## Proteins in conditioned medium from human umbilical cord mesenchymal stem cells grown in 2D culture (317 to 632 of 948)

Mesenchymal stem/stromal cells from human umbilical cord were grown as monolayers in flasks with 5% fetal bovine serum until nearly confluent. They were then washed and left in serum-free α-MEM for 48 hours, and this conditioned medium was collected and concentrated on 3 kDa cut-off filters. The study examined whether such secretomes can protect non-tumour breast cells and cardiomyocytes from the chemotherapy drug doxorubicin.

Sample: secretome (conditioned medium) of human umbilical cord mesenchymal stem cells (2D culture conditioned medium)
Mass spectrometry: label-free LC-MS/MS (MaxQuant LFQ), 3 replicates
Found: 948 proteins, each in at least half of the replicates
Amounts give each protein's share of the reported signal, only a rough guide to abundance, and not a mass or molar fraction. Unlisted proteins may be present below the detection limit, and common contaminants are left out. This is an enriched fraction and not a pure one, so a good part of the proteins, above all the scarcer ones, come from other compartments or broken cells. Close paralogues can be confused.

317. HNRNPC/HNRNPCL4/HNRNPCL1/… (Heterogeneous nuclear ribonucleoproteins C1/C2) | 180 ppm
318. H2BC14 (Histone H2B type 1-M) | 180 ppm
319. ACTR2 (Actin-related protein 2) | 180 ppm
320. CAPN2 (Calpain-2 catalytic subunit) | 180 ppm
321. SEPTIN11 (Septin-11) | 180 ppm
322. HLA-B (HLA class I histocompatibility antigen, B alpha chain) | 180 ppm
323. EEF1B2 (Elongation factor 1-beta) | 180 ppm
324. PAMR1 (Inactive serine protease PAMR1) | 180 ppm
325. CAPZA1 (F-actin-capping protein subunit alpha-1) | 180 ppm
326. PAM (Peptidyl-glycine alpha-amidating monooxygenase) | 180 ppm
327. TALDO1 (Transaldolase) | 170 ppm
328. PSMA5 (Proteasome subunit alpha type-5) | 170 ppm
329. ITGA2 (Integrin alpha-2) | 170 ppm
330. PRKCSH (Glucosidase 2 subunit beta) | 170 ppm
331. SAA1 (Serum amyloid A-1 protein) | 170 ppm
332. CUTA (Protein CutA) | 170 ppm
333. PGLS (6-phosphogluconolactonase) | 170 ppm
334. S100A13 (Protein S100-A13) | 160 ppm
335. CD81 (CD81 antigen) | 160 ppm
336. H3-3A (Histone H3.3) | 160 ppm
337. UBA1 (Ubiquitin-like modifier-activating enzyme 1) | 160 ppm
338. MANBA (Beta-mannosidase) | 160 ppm
339. ADAM19 (Disintegrin and metalloproteinase domain-containing protein 19) | 160 ppm
340. PSMA4 (Proteasome subunit alpha type-4) | 160 ppm
341. TFPI (Tissue factor pathway inhibitor) | 160 ppm
342. LTA4H (Leukotriene A-4 hydrolase) | 160 ppm
343. ITGA5 (Integrin alpha-5) | 150 ppm
344. CAPZB (F-actin-capping protein subunit beta) | 150 ppm
345. NAGLU (Alpha-N-acetylglucosaminidase) | 150 ppm
346. SND1 (Staphylococcal nuclease domain-containing protein 1) | 150 ppm
347. PLAUR (Urokinase plasminogen activator surface receptor) | 150 ppm
348. MFAP4 (Microfibril-associated glycoprotein 4) | 150 ppm
349. TPP1 (Tripeptidyl-peptidase 1) | 150 ppm
350. PNP (Purine nucleoside phosphorylase) | 150 ppm
351. SDCBP (Syntenin-1) | 150 ppm
352. CFL2 (Cofilin-2) | 150 ppm
353. HEXA (Beta-hexosaminidase subunit alpha) | 150 ppm
354. MCFD2 (Multiple coagulation factor deficiency protein 2) | 150 ppm
355. RPLP1 (Large ribosomal subunit protein P1) | 150 ppm
356. CAND1 (Cullin-associated NEDD8-dissociated protein 1) | 140 ppm
357. SERPINB7 (Serpin B7) | 140 ppm
358. TUBB (Tubulin beta chain) | 140 ppm
359. CTNNA1 (Catenin alpha-1) | 140 ppm
360. H2AC20 (Histone H2A type 2-C) | 140 ppm, found in 2 of 3
361. PABPC1/PABPC3 (Polyadenylate-binding protein 1) | 140 ppm
362. RSU1 (Ras suppressor protein 1) | 140 ppm
363. HNRNPU (Heterogeneous nuclear ribonucleoprotein U) | 140 ppm
364. DSG2 (Desmoglein-2) | 140 ppm
365. RNASE4 (Ribonuclease 4) | 130 ppm
366. AHCY (Adenosylhomocysteinase) | 130 ppm
367. RPSA (Small ribosomal subunit protein uS2) | 130 ppm
368. CDH13 (Cadherin-13) | 130 ppm
369. CCT8 (T-complex protein 1 subunit theta) | 130 ppm
370. CMPK1 (UMP-CMP kinase) | 130 ppm
371. TNFRSF12A (Tumor necrosis factor receptor superfamily member 12A) | 130 ppm
372. DPYSL3 (Dihydropyrimidinase-related protein 3) | 130 ppm
373. PSMA1 (Proteasome subunit alpha type-1) | 130 ppm
374. UBE2V1/UBE2V2 (Ubiquitin-conjugating enzyme E2 variant 1) | 130 ppm
375. RPS28 (Small ribosomal subunit protein eS28) | 130 ppm
376. ACO1 (Cytoplasmic aconitate hydratase) | 130 ppm
377. TPD52L2 (Tumor protein D54) | 130 ppm
378. TPM3 (Tropomyosin alpha-3 chain) | 130 ppm
379. ITGAV (Integrin alpha-V) | 130 ppm
380. HSPA1B/HSPA1A (Heat shock 70 kDa protein 1B) | 130 ppm
381. SDC4 (Syndecan-4) | 130 ppm
382. GLRX (Glutaredoxin-1) | 120 ppm
383. PRSS23 (Serine protease 23) | 120 ppm
384. AP2B1 (AP-2 complex subunit beta) | 120 ppm
385. PTPRK (Receptor-type tyrosine-protein phosphatase kappa) | 120 ppm
386. TGFB1 (Transforming growth factor beta-1 proprotein) | 120 ppm
387. FKBP3 (Peptidyl-prolyl cis-trans isomerase FKBP3) | 120 ppm
388. CKAP4 (Cytoskeleton-associated protein 4) | 120 ppm
389. TWF2 (Twinfilin-2) | 120 ppm
390. PSMA2 (Proteasome subunit alpha type-2) | 120 ppm
391. SERBP1 (SERPINE1 mRNA-binding protein 1) | 120 ppm
392. ATRN (Attractin) | 120 ppm
393. NME1 (Nucleoside diphosphate kinase A) | 120 ppm
394. SIL1 (Nucleotide exchange factor SIL1) | 120 ppm
395. BTD (Biotinidase) | 120 ppm
396. GNAI2 (Guanine nucleotide-binding protein G(i) subunit alpha-2) | 120 ppm
397. RACK1 (Small ribosomal subunit protein RACK1) | 120 ppm
398. COPE (Coatomer subunit epsilon) | 120 ppm
399. GLO1 (Lactoylglutathione lyase) | 120 ppm
400. LGMN (Legumain) | 120 ppm
401. IDH1 (Isocitrate dehydrogenase [NADP] cytoplasmic) | 110 ppm
402. LGALS3 (Galectin-3) | 110 ppm
403. TXNDC17 (Thioredoxin domain-containing protein 17) | 110 ppm
404. GDI1 (Rab GDP dissociation inhibitor alpha) | 110 ppm
405. HDGF (Hepatoma-derived growth factor) | 110 ppm
406. HMCN1 (Hemicentin-1) | 110 ppm
407. LDLR (Low-density lipoprotein receptor) | 110 ppm
408. PSMA3 (Proteasome subunit alpha type-3) | 110 ppm
409. CTGF (Connective tissue growth factor) | 110 ppm
410. LTBP3 (Latent-transforming growth factor beta-binding protein 3) | 110 ppm
411. IGF2R (Cation-independent mannose-6-phosphate receptor) | 110 ppm
412. P3H1 (Prolyl 3-hydroxylase 1) | 110 ppm
413. SRPX (Sushi repeat-containing protein SRPX) | 110 ppm
414. THBS3 (Thrombospondin-3) | 110 ppm
415. APEX1 (DNA repair nuclease/redox regulator APEX1) | 110 ppm
416. GOT1 (Aspartate aminotransferase, cytoplasmic) | 100 ppm
417. GNPTG (N-acetylglucosamine-1-phosphotransferase subunit gamma) | 100 ppm
418. ACLY (ATP-citrate synthase) | 100 ppm
419. SYNCRIP (Heterogeneous nuclear ribonucleoprotein Q) | 100 ppm
420. TGFB2 (Transforming growth factor beta-2 proprotein) | 100 ppm
421. HINT1 (Adenosine 5'-monophosphoramidase HINT1) | 100 ppm, found in 2 of 3
422. PSMB3 (Proteasome subunit beta type-3) | 100 ppm
423. DYNC1H1 (Cytoplasmic dynein 1 heavy chain 1) | 100 ppm
424. EIF4A1 (Eukaryotic initiation factor 4A-I) | 100 ppm
425. RPL10A (Large ribosomal subunit protein uL1) | 99 ppm
426. CD9 (CD9 antigen) | 99 ppm
427. PRDX5 (Peroxiredoxin-5, mitochondrial) | 99 ppm
428. ICAM1 (Intercellular adhesion molecule 1) | 99 ppm
429. PSMA6 (Proteasome subunit alpha type-6) | 98 ppm
430. ADAM10 (Disintegrin and metalloproteinase domain-containing protein 10) | 98 ppm
431. UGP2 (UTP--glucose-1-phosphate uridylyltransferase) | 98 ppm
432. HSPE1 (10 kDa heat shock protein, mitochondrial) | 98 ppm
433. MXRA5 (Matrix-remodeling-associated protein 5) | 98 ppm
434. CAPNS1 (Calpain small subunit 1) | 97 ppm
435. PRDX3 (Thioredoxin-dependent peroxide reductase, mitochondrial) | 97 ppm
436. COPB2 (Coatomer subunit beta') | 96 ppm
437. PEA15 (Astrocytic phosphoprotein PEA-15) | 96 ppm
438. BOLA2 (BolA-like protein 2) | 96 ppm
439. ADAMTSL1 (ADAMTS-like protein 1) | 95 ppm
440. CBR1 (Carbonyl reductase [NADPH] 1) | 95 ppm
441. ANP32A (Acidic leucine-rich nuclear phosphoprotein 32 family member A) | 95 ppm
442. CAPZA2 (F-actin-capping protein subunit alpha-2) | 95 ppm
443. G6PD (Glucose-6-phosphate 1-dehydrogenase) | 94 ppm
444. ILF2 (Interleukin enhancer-binding factor 2) | 94 ppm
445. CSF1 (Macrophage colony-stimulating factor 1) | 93 ppm
446. HARS (Histidine--tRNA ligase, cytoplasmic) | 93 ppm
447. SEC22B (Vesicle-trafficking protein SEC22b) | 93 ppm
448. SEPTIN2 (Septin-2) | 93 ppm
449. LMNB2 (Lamin-B2) | 93 ppm
450. VASP (Vasodilator-stimulated phosphoprotein) | 92 ppm
451. AK2 (Adenylate kinase 2, mitochondrial) | 92 ppm
452. ILF3 (Interleukin enhancer-binding factor 3) | 91 ppm
453. UFM1 (Ubiquitin-fold modifier 1) | 91 ppm
454. TGM2 (Protein-glutamine gamma-glutamyltransferase 2) | 90 ppm
455. OTUB1 (Ubiquitin thioesterase OTUB1) | 90 ppm
456. TP53I3 (Quinone oxidoreductase PIG3) | 89 ppm
457. PROCR (Endothelial protein C receptor) | 89 ppm
458. RPS8 (Small ribosomal subunit protein eS8) | 89 ppm
459. VAT1 (Synaptic vesicle membrane protein VAT-1 homolog) | 89 ppm
460. SEC13 (Protein SEC13 homolog) | 89 ppm
461. ME1 (NADP-dependent malic enzyme) | 88 ppm
462. C1QBP (Complement component 1 Q subcomponent-binding protein, mitochondrial) | 88 ppm
463. MINPP1 (Multiple inositol polyphosphate phosphatase 1) | 87 ppm
464. APLP2 (Amyloid beta precursor like protein 2) | 87 ppm
465. ERP44 (Endoplasmic reticulum resident protein 44) | 86 ppm
466. COPG1 (Coatomer subunit gamma-1) | 86 ppm
467. MYOF (Myoferlin) | 85 ppm
468. EIF1 (Eukaryotic translation initiation factor 1) | 83 ppm
469. SEC23A (Protein transport protein Sec23A) | 82 ppm
470. PDLIM5 (PDZ and LIM domain protein 5) | 82 ppm
471. NPTX1 (Neuronal pentraxin-1) | 82 ppm, found in 2 of 3
472. CNN2 (Calponin-2) | 81 ppm
473. CANT1 (Soluble calcium-activated nucleotidase 1) | 80 ppm
474. FBLN5 (Fibulin-5) | 80 ppm
475. GALNT10 (Polypeptide N-acetylgalactosaminyltransferase 10) | 79 ppm
476. MAP4 (Microtubule-associated protein 4) | 79 ppm
477. NUTF2 (Nuclear transport factor 2) | 78 ppm
478. HNRNPD (Heterogeneous nuclear ribonucleoprotein D0) | 78 ppm
479. RBMX (RNA-binding motif protein, X chromosome) | 78 ppm
480. YWHAH (14-3-3 protein eta) | 78 ppm
481. CFB (Complement factor B) | 77 ppm
482. ANP32B (Acidic leucine-rich nuclear phosphoprotein 32 family member B) | 77 ppm, found in 2 of 3
483. ST13/ST13P4/ST13P5 (Hsc70-interacting protein) | 77 ppm
484. DDB1 (DNA damage-binding protein 1) | 76 ppm
485. PGM3 (Phosphoacetylglucosamine mutase) | 76 ppm
486. ARPC4 (Actin-related protein 2/3 complex subunit 4) | 76 ppm
487. GLRX3 (Glutaredoxin-3) | 76 ppm
488. AKAP12 (A-kinase anchor protein 12) | 75 ppm
489. TNFAIP6 (Tumor necrosis factor-inducible gene 6 protein) | 75 ppm, found in 2 of 3
490. G3BP2 (Ras GTPase-activating protein-binding protein 2) | 75 ppm
491. PA2G4 (Proliferation-associated protein 2G4) | 75 ppm
492. TWSG1 (Twisted gastrulation protein homolog 1) | 75 ppm
493. PTGFRN (Prostaglandin F2 receptor negative regulator) | 75 ppm
494. PCBP1 (Poly(rC)-binding protein 1) | 74 ppm
495. DDT/DDTL (D-dopachrome decarboxylase) | 74 ppm
496. ATP5F1B (ATP synthase F(1) complex subunit beta, mitochondrial) | 74 ppm
497. LMAN1 (Protein ERGIC-53) | 74 ppm
498. GALNT6 (Polypeptide N-acetylgalactosaminyltransferase 6) | 74 ppm, found in 2 of 3
499. CTSA (Lysosomal protective protein) | 73 ppm
500. TARS1 (Threonine--tRNA ligase 1, cytoplasmic) | 73 ppm
501. STIP1 (Stress-induced-phosphoprotein 1) | 73 ppm
502. CNPY2 (Protein canopy homolog 2) | 73 ppm
503. RBBP4 (Histone-binding protein RBBP4) | 73 ppm, found in 2 of 3
504. ITGA3 (Integrin alpha-3) | 73 ppm
505. DNAJC3 (DnaJ homolog subfamily C member 3) | 73 ppm
506. GNB1 (Guanine nucleotide-binding protein G(I)/G(S)/G(T) subunit beta-1) | 72 ppm
507. CCT2 (T-complex protein 1 subunit beta) | 72 ppm
508. PSMB2 (Proteasome subunit beta type-2) | 72 ppm
509. ITGB5 (Integrin beta-5) | 72 ppm
510. LAMP1 (Lysosome-associated membrane glycoprotein 1) | 71 ppm
511. PHPT1 (14 kDa phosphohistidine phosphatase) | 71 ppm
512. ARCN1 (Coatomer subunit delta) | 70 ppm
513. NACA (Nascent polypeptide-associated complex subunit alpha) | 70 ppm
514. TSN (Translin) | 70 ppm
515. PEPD (Xaa-Pro dipeptidase) | 70 ppm
516. PICALM (Phosphatidylinositol-binding clathrin assembly protein) | 69 ppm, found in 2 of 3
517. LXN (Latexin) | 69 ppm, found in 2 of 3
518. DDX39B/DDX39A (Spliceosome RNA helicase DDX39B) | 68 ppm
519. HMGA1 (High mobility group protein HMG-I/HMG-Y) | 68 ppm
520. WNT5A (Protein Wnt-5a) | 68 ppm
521. MYL12A (Myosin regulatory light chain 12A) | 68 ppm
522. FKBP9 (Peptidyl-prolyl cis-trans isomerase FKBP9) | 67 ppm
523. PSMB1 (Proteasome subunit beta type-1) | 67 ppm
524. PSMB6 (Proteasome subunit beta type-6) | 66 ppm
525. GSR (Glutathione reductase, mitochondrial) | 66 ppm
526. RPL12 (Large ribosomal subunit protein uL11) | 66 ppm, found in 2 of 3
527. LMNB1 (Lamin-B1) | 66 ppm, found in 2 of 3
528. SNRPD1 (Small nuclear ribonucleoprotein Sm D1) | 65 ppm
529. FAM3C (Protein FAM3C) | 65 ppm
530. ULBP2 (UL16-binding protein 2) | 65 ppm
531. GRN (Progranulin) | 65 ppm
532. FAH (Fumarylacetoacetase) | 65 ppm
533. RPL5 (Large ribosomal subunit protein uL18) | 65 ppm
534. EIF4G1 (Eukaryotic translation initiation factor 4 gamma 1) | 65 ppm
535. RPLP0/RPLP0P6 (Large ribosomal subunit protein uL10) | 65 ppm
536. LOXL1 (Lysyl oxidase homolog 1) | 65 ppm
537. TFG (Protein TFG) | 65 ppm
538. FABP5 (Fatty acid-binding protein 5) | 64 ppm
539. MASP1 (Mannan-binding lectin serine protease 1) | 64 ppm
540. EFEMP1 (EGF-containing fibulin-like extracellular matrix protein 1) | 64 ppm
541. CTTN (Src substrate cortactin) | 63 ppm
542. TMEM132A (Transmembrane protein 132A) | 63 ppm
543. DPYSL2 (Dihydropyrimidinase-related protein 2) | 63 ppm
544. CCT5 (T-complex protein 1 subunit epsilon) | 63 ppm, found in 2 of 3
545. NPEPPS (Puromycin-sensitive aminopeptidase) | 63 ppm
546. STMN1 (Stathmin) | 62 ppm
547. CTSD (Cathepsin D) | 62 ppm
548. HSPA9 (Stress-70 protein, mitochondrial) | 62 ppm
549. AP2A1 (AP-2 complex subunit alpha-1) | 62 ppm
550. DYNLL1/DYNLL2 (Dynein light chain 1, cytoplasmic) | 62 ppm
551. MAP1B (Microtubule-associated protein 1B) | 61 ppm
552. PDLIM1 (PDZ and LIM domain protein 1) | 61 ppm
553. UGGT1 (UDP-glucose:glycoprotein glucosyltransferase 1) | 60 ppm
554. RAB7A (Ras-related protein Rab-7a) | 60 ppm, found in 2 of 3
555. G3BP1 (Ras GTPase-activating protein-binding protein 1) | 60 ppm
556. PPP1R14B (Protein phosphatase 1 regulatory subunit 14B) | 60 ppm
557. HLA-C (HLA class I histocompatibility antigen, C alpha chain) | 60 ppm
558. CCT6A (T-complex protein 1 subunit zeta) | 60 ppm
559. HSPA4 (Heat shock 70 kDa protein 4) | 60 ppm
560. COPB1 (Coatomer subunit beta) | 59 ppm
561. PCMT1 (Protein-L-isoaspartate(D-aspartate) O-methyltransferase) | 59 ppm
562. FBLN2 (Fibulin-2) | 59 ppm
563. AP1B1 (AP-1 complex subunit beta-1) | 59 ppm
564. RBBP7 (Histone-binding protein RBBP7) | 59 ppm
565. PDGFRL (Platelet-derived growth factor receptor-like protein) | 59 ppm
566. CRIM1 (Cysteine-rich motor neuron 1 protein) | 58 ppm
567. DPP3 (Dipeptidyl peptidase 3) | 58 ppm
568. DLD (Dihydrolipoyl dehydrogenase, mitochondrial) | 58 ppm
569. SERPINB1 (Leukocyte elastase inhibitor) | 58 ppm
570. GSS (Glutathione synthetase) | 58 ppm
571. RHOC/RHOA (Rho-related GTP-binding protein RhoC) | 58 ppm
572. FST (Follistatin) | 58 ppm
573. DBN1 (Drebrin) | 58 ppm
574. RNASET2 (Ribonuclease T2) | 57 ppm
575. EHD1 (EH domain-containing protein 1) | 57 ppm
576. SSC5D (Soluble scavenger receptor cysteine-rich domain-containing protein SSC5D) | 57 ppm
577. YBX1 (Y-box-binding protein 1) | 57 ppm
578. PAFAH1B1 (Platelet-activating factor acetylhydrolase IB subunit beta) | 57 ppm
579. UBE2N (Ubiquitin-conjugating enzyme E2 N) | 57 ppm
580. COX6B1 (Cytochrome c oxidase subunit 6B1) | 57 ppm
581. PAFAH1B2 (Platelet-activating factor acetylhydrolase IB subunit alpha2) | 57 ppm
582. ARPC3 (Actin-related protein 2/3 complex subunit 3) | 56 ppm
583. IGF2 (Insulin-like growth factor 2) | 56 ppm
584. PDXK (Pyridoxal kinase) | 56 ppm
585. PRCP (Lysosomal Pro-X carboxypeptidase) | 56 ppm
586. EIF3G (Eukaryotic translation initiation factor 3 subunit G) | 56 ppm
587. CNN1 (Calponin-1) | 55 ppm
588. PCBP2 (Poly(rC)-binding protein 2) | 55 ppm
589. FAM129B (Niban-like protein 1) | 55 ppm
590. KARS1 (Lysine--tRNA ligase) | 55 ppm
591. PLAU (Urokinase-type plasminogen activator) | 55 ppm, found in 2 of 3
592. MANF (Mesencephalic astrocyte-derived neurotrophic factor) | 55 ppm
593. S100A4 (Protein S100-A4) | 54 ppm
594. CLSTN2 (Calsyntenin-2) | 54 ppm
595. ABRACL (Costars family protein ABRACL) | 54 ppm
596. LMAN2 (Vesicular integral-membrane protein VIP36) | 54 ppm
597. CD99 (CD99 antigen) | 54 ppm
598. GARS (Glycine--tRNA ligase) | 54 ppm
599. CHID1 (Chitinase domain-containing protein 1) | 54 ppm
600. RAN (GTP-binding nuclear protein Ran) | 54 ppm, found in 2 of 3
601. ATIC (Bifunctional purine biosynthesis protein ATIC) | 53 ppm
602. PDCD6IP (Programmed cell death 6-interacting protein) | 53 ppm
603. EPRS1 (Bifunctional glutamate/proline--tRNA ligase) | 53 ppm
604. GBA (Glucosylceramidase) | 52 ppm
605. MTAP (S-methyl-5'-thioadenosine phosphorylase) | 52 ppm, found in 2 of 3
606. ATP6AP1 (V-type proton ATPase subunit S1) | 52 ppm
607. TXNL1 (Thioredoxin-like protein 1) | 52 ppm, found in 2 of 3
608. SNRPD3 (Small nuclear ribonucleoprotein Sm D3) | 52 ppm
609. PPP2R1A (Serine/threonine-protein phosphatase 2A 65 kDa regulatory subunit A alpha isoform) | 52 ppm
610. PSMD11 (26S proteasome non-ATPase regulatory subunit 11) | 52 ppm
611. PSME1 (Proteasome activator complex subunit 1) | 52 ppm, found in 2 of 3
612. NUDT5 (ADP-sugar pyrophosphatase) | 52 ppm
613. SRGN (Serglycin) | 52 ppm
614. CDH6 (Cadherin-6) | 51 ppm
615. NAMPT (Nicotinamide phosphoribosyltransferase) | 51 ppm
616. RAB1A/RAB1B (Ras-related protein Rab-1A) | 51 ppm
617. TBCB (Tubulin-folding cofactor B) | 51 ppm
618. ARHGAP1 (Rho GTPase-activating protein 1) | 50 ppm
619. STRAP (Serine-threonine kinase receptor-associated protein) | 50 ppm
620. WARS1 (Tryptophan--tRNA ligase, cytoplasmic) | 50 ppm
621. IPO7 (Importin-7) | 49 ppm
622. NEDD8 (Ubiquitin-like protein NEDD8) | 49 ppm, found in 2 of 3
623. HNRNPL (Heterogeneous nuclear ribonucleoprotein L) | 49 ppm
624. BST1 (ADP-ribosyl cyclase/cyclic ADP-ribose hydrolase 2) | 49 ppm
625. SRP9 (Signal recognition particle 9 kDa protein) | 49 ppm
626. CAPRIN1 (Caprin-1) | 49 ppm
627. PTPA (Serine/threonine-protein phosphatase 2A activator) | 49 ppm, found in 2 of 3
628. PGM1 (Phosphoglucomutase-1) | 48 ppm
629. ENO2 (Gamma-enolase) | 48 ppm
630. CSE1L (Exportin-2) | 48 ppm
631. FERMT2 (Fermitin family homolog 2) | 48 ppm
632. PDLIM7 (PDZ and LIM domain protein 7) | 48 ppm